## Thiopurine S-methyltransferase (APZ42_027426), Daphnia magna

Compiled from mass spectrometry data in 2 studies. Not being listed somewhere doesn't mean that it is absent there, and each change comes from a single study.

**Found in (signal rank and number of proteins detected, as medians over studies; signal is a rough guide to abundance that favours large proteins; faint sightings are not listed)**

  gut	#390 of 5000 (1 study)
  whole body	#630 of 4400 (1 study)
  whole organism	#1300 of 2300 (1 study)